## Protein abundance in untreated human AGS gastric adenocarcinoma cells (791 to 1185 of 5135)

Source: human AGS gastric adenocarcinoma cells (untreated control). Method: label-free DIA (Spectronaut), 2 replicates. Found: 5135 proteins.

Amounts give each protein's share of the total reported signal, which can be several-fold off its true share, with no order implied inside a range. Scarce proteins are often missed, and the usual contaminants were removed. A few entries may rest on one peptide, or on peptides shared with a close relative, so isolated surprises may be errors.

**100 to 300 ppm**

| Gene | Description |
| --- | --- |
| AARS1 | Alanine--tRNA ligase, cytoplasmic |
| ABCE1 | ATP-binding cassette sub-family E member 1 |
| ABCF1 | ATP-binding cassette sub-family F member 1 |
| ACADVL | Very long-chain specific acyl-CoA dehydrogenase, mitochondrial |
| ACOT13 | Acyl-coenzyme A thioesterase 13 |
| ACOT7 | Cytosolic acyl coenzyme A thioester hydrolase |
| ACSL3 | Fatty acid CoA ligase Acsl3 |
| ADAM9 | Disintegrin and metalloproteinase domain-containing protein 9 |
| ADK | Adenosine kinase |
| ADRM1 | Proteasomal ubiquitin receptor ADRM1 |
| AGO2 | Protein argonaute-2 |
| AGPS | Alkyldihydroxyacetonephosphate synthase, peroxisomal |
| AIDA | Axin interactor, dorsalization-associated protein |
| AIMP1 | Aminoacyl tRNA synthase complex-interacting multifunctional protein 1 |
| AK1 | Adenylate kinase isoenzyme 1 |
| AK2 | Adenylate kinase 2, mitochondrial |
| ALDH3A2 | Aldehyde dehydrogenase family 3 member A2 |
| ANP32B | Acidic leucine-rich nuclear phosphoprotein 32 family member B |
| ANXA7 | Annexin A7 |
| AP1B1 | AP-1 complex subunit beta-1 |
| AP1M1 | AP-1 complex subunit mu-1 |
| AP2S1 | AP-2 complex subunit sigma |
| AP3B1 | AP-3 complex subunit beta-1 |
| APEX1 | DNA repair nuclease/redox regulator APEX1 |
| APRT | Adenine phosphoribosyltransferase |
| ARF4 | ADP-ribosylation factor 4 |
| ARF6 | ADP-ribosylation factor 6 |
| ARL6IP5 | PRA1 family protein 3 |
| ARL8A | ADP-ribosylation factor-like protein 8A |
| ARPC1A | Actin-related protein 2/3 complex subunit 1A |
| ASAH1 | Acid ceramidase |
| ATAD3A | ATPase family AAA domain-containing protein 3A |
| ATP1B1 | Sodium/potassium-transporting ATPase subunit beta-1 |
| ATP5MJ | ATP synthase F(0) complex subunit j, mitochondrial |
| ATP6V0D1 | V-type proton ATPase subunit d 1 |
| ATP6V1A | V-type proton ATPase catalytic subunit A |
| ATXN2L | Ataxin-2-like protein |
| BAG2 | BAG family molecular chaperone regulator 2 |
| BAIAP2L1 | BAR/IMD domain-containing adapter protein 2-like 1 |
| BCAT2 | Branched-chain-amino-acid aminotransferase, mitochondrial |
| BLVRA | Biliverdin reductase A |
| BTF3 | Transcription factor BTF3 |
| BUB3 | Mitotic checkpoint protein BUB3 |
| BUD23 | 18S rRNA (guanine-N(7))-methyltransferase |
| BZW1 | eIF5-mimic protein 2 |
| BZW2 | eIF5-mimic protein 1 |
| CAB39 | Calcium-binding protein 39 |
| CALD1 | Caldesmon |
| CARMIL1 | F-actin-uncapping protein LRRC16A |
| CARS1 | Cysteine--tRNA ligase, cytoplasmic |
| CASP3 | Caspase-3 |
| CBX1 | Chromobox protein homolog 1 |
| CCDC6 | Coiled-coil domain-containing protein 6 |
| CD151 | CD151 antigen |
| CD59 | CD59 glycoprotein |
| CD9 | CD9 antigen |
| CDK1 | Cyclin-dependent kinase 1 |
| CDK2 | Cyclin-dependent kinase 2 |
| CDV3 | Protein CDV3 homolog |
| CEPT1 | Choline/ethanolaminephosphotransferase 1 |
| CFAP47 | Cilia- and flagella-associated protein 47 |
| CFDP1 | Craniofacial development protein 1 |
| CGN | Cingulin |
| CHORDC1 | Cysteine and histidine-rich domain-containing protein 1 |
| CIRBP | Cold-inducible RNA-binding protein |
| CLIC4 | Chloride intracellular channel protein 4 |
| CLTA | Clathrin light chain A |
| CNIH4 | Protein cornichon homolog 4 |
| CNOT1 | CCR4-NOT transcription complex subunit 1 |
| CNP | 2',3'-cyclic-nucleotide 3'-phosphodiesterase |
| COMT | Catechol O-methyltransferase |
| COPB1 | Coatomer subunit beta |
| COPZ1 | Coatomer subunit zeta-1 |
| CORO1C | Coronin-1C |
| COX6B1 | Cytochrome c oxidase subunit 6B1 |
| COX7A2 | Cytochrome c oxidase subunit 7A2, mitochondrial |
| CPNE3 | Copine-3 |
| CPOX | Oxygen-dependent coproporphyrinogen-III oxidase, mitochondrial |
| CPSF6 | Cleavage and polyadenylation specificity factor subunit 6 |
| CSNK1A1 | Casein kinase I isoform alpha |
| CSNK2A1 | Casein kinase II subunit alpha |
| CTPS1 | CTP synthase 1 |
| CTSE | Cathepsin E |
| CTTN | Src substrate cortactin |
| CYFIP1 | Cytoplasmic FMR1-interacting protein 1 |
| DAD1 | Dolichyl-diphosphooligosaccharide--protein glycosyltransferase subunit DAD1 |
| DCXR | L-xylulose reductase |
| DDAH1 | N(G),N(G)-dimethylarginine dimethylaminohydrolase 1 |
| DDAH2 | Putative hydrolase DDAH2 |
| DDX27 | Probable ATP-dependent RNA helicase DDX27 |
| DDX6 | Probable ATP-dependent RNA helicase DDX6 |
| DHRS7 | Dehydrogenase/reductase SDR family member 7 |
| DHX8 | ATP-dependent RNA helicase DHX8 |
| DKC1 | H/ACA ribonucleoprotein complex subunit DKC1 |
| DLD | Dihydrolipoyl dehydrogenase, mitochondrial |
| DNAJA2 | DnaJ homolog subfamily A member 2 |
| DNAJC25 | DnaJ homolog subfamily C member 25 |
| DNAJC8 | DnaJ homolog subfamily C member 8 |
| DNASE2 | Deoxyribonuclease-2-alpha |
| DNM1L | Dynamin-1-like protein |
| DTYMK | Thymidylate kinase |
| DYNC1I2 | Cytoplasmic dynein 1 intermediate chain 2 |
| DYNC1LI2 | Cytoplasmic dynein 1 light intermediate chain 2 |
| ECHDC1 | Ethylmalonyl-CoA decarboxylase |
| ECI1 | Enoyl-CoA delta isomerase 1, mitochondrial |
| ECPAS | Proteasome adapter and scaffold protein ECM29 |
| EHD1 | EH domain-containing protein 1 |
| EHD3 | EH domain-containing protein 3 |
| EHD4 | EH domain-containing protein 4 |
| EIF2A | Eukaryotic translation initiation factor 2A |
| EIF2B1 | Translation initiation factor eIF2B subunit alpha |
| EIF3E | Eukaryotic translation initiation factor 3 subunit E |
| EIF3F | Eukaryotic translation initiation factor 3 subunit F |
| EIF3H | Eukaryotic translation initiation factor 3 subunit H |
| EIF3I | Eukaryotic translation initiation factor 3 subunit I |
| EIF3J | Eukaryotic translation initiation factor 3 subunit J |
| EIF3K | Eukaryotic translation initiation factor 3 subunit K |
| EIF3L | Eukaryotic translation initiation factor 3 subunit L |
| EIF3M | Eukaryotic translation initiation factor 3 subunit M |
| EIF4H | Eukaryotic translation initiation factor 4H |
| ELOB | Elongin-B |
| EPHA2 | Ephrin type-A receptor 2 |
| EPHX1 | Epoxide hydrolase 1 |
| ERC1 | ELKS/Rab6-interacting/CAST family member 1 |
| ETF1 | Eukaryotic peptide chain release factor subunit 1 |
| EXOSC2 | Exosome complex component RRP4 |
| FAM162A | Protein FAM162A |
| FARSA | Phenylalanine--tRNA ligase alpha subunit |
| FDPS | Farnesyl pyrophosphate synthase |
| FEN1 | Flap endonuclease 1 |
| FH | Fumarate hydratase, mitochondrial |
| FKBP2 | Peptidyl-prolyl cis-trans isomerase FKBP2 |
| FKBP9 | Peptidyl-prolyl cis-trans isomerase FKBP9 |
| FTH1 | Ferritin heavy chain |
| FTL | Ferritin light chain |
| FUBP3 | Far upstream element-binding protein 3 |
| FXR2 | RNA-binding protein FXR2 |
| G6PD | Glucose-6-phosphate 1-dehydrogenase |
| GART | Trifunctional purine biosynthetic protein adenosine-3 |
| GBA1 | Lysosomal acid glucosylceramidase |
| GDI1 | Rab GDP dissociation inhibitor alpha |
| GET3 | ATPase GET3 |
| GFPT1 | Glutamine--fructose-6-phosphate aminotransferase [isomerizing] 1 |
| GGH | Gamma-glutamyl hydrolase |
| GIPC1 | PDZ domain-containing protein GIPC1 |
| GLUD1 | Glutamate dehydrogenase 1, mitochondrial |
| GMFB | Glia maturation factor beta |
| GMPS | GMP synthase [glutamine-hydrolyzing] |
| GNAI3 | Guanine nucleotide-binding protein G(i) subunit alpha-3 |
| GNB1 | Guanine nucleotide-binding protein G(I)/G(S)/G(T) subunit beta-1 |
| GNPAT | Dihydroxyacetone phosphate acyltransferase |
| GPX1 | Glutathione peroxidase 1 |
| GRHPR | Glyoxylate reductase/hydroxypyruvate reductase |
| GSPT1 | Eukaryotic peptide chain release factor GTP-binding subunit ERF3A |
| GSR | Glutathione reductase, mitochondrial |
| GSTM1 | Glutathione S-transferase Mu 1 |
| GTF2H2/GTF2H2C | General transcription factor IIH subunit 2 |
| GTF2I | General transcription factor II-I |
| H1-0 | Histone H1.0 |
| HADH | Hydroxyacyl-coenzyme A dehydrogenase, mitochondrial |
| HDAC1 | Histone deacetylase 1 |
| HEXA | Beta-hexosaminidase subunit alpha |
| HLA-C | HLA class I histocompatibility antigen, C alpha chain |
| HMGCS1 | Hydroxymethylglutaryl-CoA synthase, cytoplasmic |
| HNRNPA0 | Heterogeneous nuclear ribonucleoprotein A0 |
| HNRNPUL2 | Heterogeneous nuclear ribonucleoprotein U-like protein 2 |
| HPGD | 15-hydroxyprostaglandin dehydrogenase [NAD(+)] |
| HPRT1 | Hypoxanthine-guanine phosphoribosyltransferase |
| IARS2 | Isoleucine--tRNA ligase, mitochondrial |
| IDE | Insulin-degrading enzyme |
| IDH3A | Isocitrate dehydrogenase [NAD] subunit alpha, mitochondrial |
| IDH3B | Isocitrate dehydrogenase [NAD] subunit beta, mitochondrial |
| ILKAP | Integrin-linked kinase-associated serine/threonine phosphatase 2C |
| IMMT | MICOS complex subunit MIC60 |
| INF2 | Inverted formin-2 |
| IPO4 | Importin-4 |
| IVD | Isovaleryl-CoA dehydrogenase, mitochondrial |
| JAGN1 | Protein jagunal homolog 1 |
| KPNA3 | Importin subunit alpha-4 |
| LAD1 | Ladinin-1 |
| LAMP2 | Lysosome-associated membrane glycoprotein 2 |
| LAMTOR3 | Ragulator complex protein LAMTOR3 |
| LARS1 | Leucine--tRNA ligase, cytoplasmic |
| LBR | Delta(14)-sterol reductase LBR |
| LGMN | Legumain |
| LIG1 | DNA ligase 1 |
| LIMS1 | LIM and senescent cell antigen-like-containing domain protein 1 |
| LMNB2 | Lamin-B2 |
| LMO7 | LIM domain only protein 7 |
| LONP1 | Lon protease homolog, mitochondrial |
| LRPAP1 | Alpha-2-macroglobulin receptor-associated protein |
| LRRC47 | Leucine-rich repeat-containing protein 47 |
| LSM7 | U6 snRNA-associated Sm-like protein LSm7 |
| LUZP1 | Leucine zipper protein 1 |
| LYPLA2 | Acyl-protein thioesterase 2 |
| MANF | Mesencephalic astrocyte-derived neurotrophic factor |
| MAP4K4 | Mitogen-activated protein kinase kinase kinase kinase 4 |
| MAPK1 | Mitogen-activated protein kinase 1 |
| MAPK13 | Mitogen-activated protein kinase 13 |
| MAPK1IP1L | MAPK-interacting and spindle-stabilizing protein-like |
| MARS1 | Methionine--tRNA ligase, cytoplasmic |
| MCM3 | DNA replication licensing factor MCM3 |
| MCM6 | DNA replication licensing factor MCM6 |
| MCTS1 | Malignant T-cell-amplified sequence 1 |
| MGST2 | Microsomal glutathione S-transferase 2 |
| MISP | Mitotic interactor and substrate of PLK1 |
| MKI67 | Proliferation marker protein Ki-67 |
| MMP14 | Matrix metalloproteinase-14 |
| MOV10 | Helicase MOV-10 |
| MRPL45 | Large ribosomal subunit protein mL45 |
| MRTO4 | mRNA turnover protein 4 homolog |
| MTAP | S-methyl-5'-thioadenosine phosphorylase |
| MTPN | Myotrophin |
| MYDGF | Myeloid-derived growth factor |
| MYL9 | Myosin regulatory light polypeptide 9 |
| MYO1C | Unconventional myosin-Ic |
| MYO1D | Unconventional myosin-Id |
| NAPA | Alpha-soluble NSF attachment protein |
| NARS1 | Asparagine--tRNA ligase, cytoplasmic |
| NCEH1 | Neutral cholesterol ester hydrolase 1 |
| NCLN | BOS complex subunit NCLN |
| NCSTN | Nicastrin |
| NDUFA4 | Cytochrome c oxidase subunit NDUFA4 |
| NDUFS1 | NADH-ubiquinone oxidoreductase 75 kDa subunit, mitochondrial |
| NENF | Neudesin |
| NIBAN2 | Protein Niban 2 |
| NMT1 | Glycylpeptide N-tetradecanoyltransferase 1 |
| NOMO1 | BOS complex subunit NOMO1 |
| NOP10 | H/ACA ribonucleoprotein complex subunit 3 |
| NOP56 | Nucleolar protein 56 |
| NOP58 | Nucleolar protein 58 |
| NPC2 | NPC intracellular cholesterol transporter 2 |
| NSUN2 | RNA cytosine C(5)-methyltransferase NSUN2 |
| NT5DC1 | 5'-nucleotidase domain-containing protein 1 |
| NTPCR | Cancer-related nucleoside-triphosphatase |
| NUDC | Nuclear migration protein nudC |
| NUDT21 | Cleavage and polyadenylation specificity factor subunit 5 |
| NUDT4 | Diphosphoinositol polyphosphate phosphohydrolase 2 |
| NUDT5 | ADP-sugar pyrophosphatase |
| NUP93 | Nuclear pore complex protein Nup93 |
| OSBP | Oxysterol-binding protein 1 |
| OSTF1 | Osteoclast-stimulating factor 1 |
| OXSR1 | Serine/threonine-protein kinase OSR1 |
| PABPN1 | Polyadenylate-binding protein 2 |
| PAFAH1B1 | Platelet-activating factor acetylhydrolase IB subunit beta |
| PAFAH1B2 | Platelet-activating factor acetylhydrolase IB subunit alpha2 |
| PAK2 | Serine/threonine-protein kinase PAK 2 |
| PAPSS1 | Bifunctional 3'-phosphoadenosine 5'-phosphosulfate synthase 1 |
| PCMT1 | Protein-L-isoaspartate(D-aspartate) O-methyltransferase |
| PCYOX1 | Prenylcysteine oxidase 1 |
| PDCD10 | Programmed cell death protein 10 |
| PDHB | Pyruvate dehydrogenase E1 component subunit beta, mitochondrial |
| PDXK | Pyridoxal kinase |
| PGLS | 6-phosphogluconolactonase |
| PIP4K2C | Phosphatidylinositol 5-phosphate 4-kinase type-2 gamma |
| PITPNM1 | Membrane-associated phosphatidylinositol transfer protein 1 |
| PLEKHG3 | Pleckstrin homology domain-containing family G member 3 |
| PLIN3 | Perilipin-3 |
| PLOD3 | Multifunctional procollagen lysine hydroxylase and glycosyltransferase LH3 |
| PMM2 | Phosphomannomutase 2 |
| PPA2 | Inorganic pyrophosphatase 2, mitochondrial |
| PPID | Peptidyl-prolyl cis-trans isomerase D |
| PPM1B | Protein phosphatase 1B |
| PPP1CB | Serine/threonine-protein phosphatase PP1-beta catalytic subunit |
| PPP1R13L | RelA-associated inhibitor |
| PPP2R2A | Serine/threonine-protein phosphatase 2A 55 kDa regulatory subunit B alpha isoform |
| PREP | Prolyl endopeptidase |
| PRMT5 | Protein arginine N-methyltransferase 5 |
| PRPF8 | Pre-mRNA-processing-splicing factor 8 |
| PRPS2 | Ribose-phosphate pyrophosphokinase 2 |
| PSMB4 | Proteasome subunit beta type-4 |
| PSMB5 | Proteasome subunit beta type-5 |
| PSMC4 | 26S proteasome regulatory subunit 6B |
| PSMC6 | 26S proteasome regulatory subunit 10B |
| PSMD12 | 26S proteasome non-ATPase regulatory subunit 12 |
| PSMD13 | 26S proteasome non-ATPase regulatory subunit 13 |
| PSMD4 | 26S proteasome non-ATPase regulatory subunit 4 |
| PSPC1 | Paraspeckle component 1 |
| PTBP3 | Polypyrimidine tract-binding protein 3 |
| PTMA | Prothymosin alpha |
| PTMS | Parathymosin |
| PUF60 | Poly(U)-binding-splicing factor PUF60 |
| PWP1 | Periodic tryptophan protein 1 homolog |
| QDPR | Dihydropteridine reductase |
| RAB11FIP1 | Rab11 family-interacting protein 1 |
| RAB18 | Ras-related protein Rab-18 |
| RAB21 | Ras-related protein Rab-21 |
| RAB35 | Ras-related protein Rab-35 |
| RALB | Ras-related protein Ral-B |
| RAP2A | Ras-related protein Rap-2a |
| RBM12 | RNA-binding protein 12 |
| RBM8A | RNA-binding protein 8A |
| REEP5 | Receptor expression-enhancing protein 5 |
| REXO2 | Oligoribonuclease, mitochondrial |
| RPL36 | Large ribosomal subunit protein eL36 |
| RPL36AL | Ribosomal protein eL42-like |
| RSU1 | Ras suppressor protein 1 |
| RTRAF | RNA transcription, translation and transport factor protein |
| RUVBL2 | RuvB-like 2 |
| SAFB | Scaffold attachment factor B1 |
| SAP18 | Histone deacetylase complex subunit SAP18 |
| SARG | Specifically androgen-regulated gene protein |
| SARNP | SAP domain-containing ribonucleoprotein |
| SCARB2 | Lysosome membrane protein 2 |
| SCEL | Sciellin |
| SCO1 | Protein SCO1 homolog, mitochondrial |
| SEC13 | Protein SEC13 homolog |
| SEC23B | Protein transport protein Sec23B |
| SEC24C | Protein transport protein Sec24C |
| SEC31A | Protein transport protein Sec31A |
| SEC61A1 | Protein transport protein Sec61 subunit alpha isoform 1 |
| SEPTIN2 | Septin-2 |
| SF3A1 | Splicing factor 3A subunit 1 |
| SF3B2 | Splicing factor 3B subunit 2 |
| SGPL1 | Sphingosine-1-phosphate lyase 1 |
| SGTA | Small glutamine-rich tetratricopeptide repeat-containing protein alpha |
| SH3KBP1 | SH3 domain-containing kinase-binding protein 1 |
| SIRT2 | NAD-dependent protein deacetylase sirtuin-2 |
| SLC25A11 | Mitochondrial 2-oxoglutarate/malate carrier protein |
| SLC27A4 | Long-chain fatty acid transport protein 4 |
| SLC7A5 | Large neutral amino acids transporter small subunit 1 |
| SLIRP | SRA stem-loop-interacting RNA-binding protein, mitochondrial |
| SLK | STE20-like serine/threonine-protein kinase |
| SNRPD2 | Small nuclear ribonucleoprotein Sm D2 |
| SNRPGP15 | Putative small nuclear ribonucleoprotein G-like protein 15 |
| SNX12 | Sorting nexin-12 |
| SPCS3 | Signal peptidase complex subunit 3 |
| SPINT2 | Kunitz-type protease inhibitor 2 |
| SPR | Sepiapterin reductase |
| SRP14 | Signal recognition particle 14 kDa protein |
| SRP68 | Signal recognition particle subunit SRP68 |
| SRPRA | Signal recognition particle receptor subunit alpha |
| SRPRB | Signal recognition particle receptor subunit beta |
| SRSF9 | Serine/arginine-rich splicing factor 9 |
| SSR4 | Translocon-associated protein subunit delta |
| STAU1 | Double-stranded RNA-binding protein Staufen homolog 1 |
| STK24 | Serine/threonine-protein kinase 24 |
| STRAP | Serine-threonine kinase receptor-associated protein |
| STT3B | Dolichyl-diphosphooligosaccharide--protein glycosyltransferase subunit STT3B |
| SUGT1 | Protein SGT1 homolog |
| SUMO1 | Small ubiquitin-related modifier 1 |
| SYNJ2BP | Synaptojanin-2-binding protein |
| TARDBP | TAR DNA-binding protein 43 |
| TARS1 | Threonine--tRNA ligase 1, cytoplasmic |
| TCEA1 | Transcription elongation factor A protein 1 |
| TES | Testin |
| TFG | Protein TFG |
| THRAP3 | Thyroid hormone receptor-associated protein 3 |
| TIGAR | Fructose-2,6-bisphosphatase TIGAR |
| TM9SF2 | Transmembrane 9 superfamily member 2 |
| TM9SF3 | Transmembrane 9 superfamily member 3 |
| TMED10 | Transmembrane emp24 domain-containing protein 10 |
| TMEM104 | Transmembrane protein 104 |
| TMEM123 | Porimin |
| TMEM70 | Transmembrane protein 70, mitochondrial |
| TMOD3 | Tropomodulin-3 |
| TNPO1 | Transportin-1 |
| TOMM22 | Mitochondrial import receptor subunit TOM22 homolog |
| TOMM5 | Mitochondrial import receptor subunit TOM5 homolog |
| TOMM70 | Mitochondrial import receptor subunit TOM70 |
| TOR1AIP1 | Torsin-1A-interacting protein 1 |
| TPP2 | Tripeptidyl-peptidase 2 |
| TRA2B | Transformer-2 protein homolog beta |
| TRAPPC3 | Trafficking protein particle complex subunit 3 |
| TRIM16 | Tripartite motif-containing protein 16 |
| TRIM25 | E3 ubiquitin/ISG15 ligase TRIM25 |
| TSPAN8 | Tetraspanin-8 |
| TTC1 | Tetratricopeptide repeat protein 1 |
| TTLL12 | Tubulin--tyrosine ligase-like protein 12 |
| TXNDC9 | Thioredoxin domain-containing protein 9 |
| TXNL1 | Thioredoxin-like protein 1 |
| UBA6 | Ubiquitin-like modifier-activating enzyme 6 |
| UBE2V1 | Ubiquitin-conjugating enzyme E2 variant 1 |
| UBL5 | Ubiquitin-like protein 5 |
| UCHL3 | Ubiquitin carboxyl-terminal hydrolase isozyme L3 |
| UFM1 | Ubiquitin-fold modifier 1 |
| UGDH | UDP-glucose 6-dehydrogenase |
| UNC45A | Protein unc-45 homolog A |
| UPF1 | Regulator of nonsense transcripts 1 |
| UQCRFS1 | Cytochrome b-c1 complex subunit Rieske, mitochondrial |
| USO1 | General vesicular transport factor p115 |
| USP7 | Ubiquitin carboxyl-terminal hydrolase 7 |
| VASP | Vasodilator-stimulated phosphoprotein |
| VBP1 | Prefoldin subunit 3 |
| VPS29 | Vacuolar protein sorting-associated protein 29 |
| VTA1 | Vacuolar protein sorting-associated protein VTA1 homolog |
| WDR62 | WD repeat-containing protein 62 |
| WDR77 | Methylosome protein WDR77 |
| XPNPEP1 | Xaa-Pro aminopeptidase 1 |
| XPO1 | Exportin-1 |
| XRN2 | 5'-3' exoribonuclease 2 |
| YES1 | Tyrosine-protein kinase Yes |
| YTHDF1 | YTH domain-containing family protein 1 |
| ZC3HAV1 | Zinc finger CCCH-type antiviral protein 1 |
| ZDHHC20 | Palmitoyltransferase ZDHHC20 |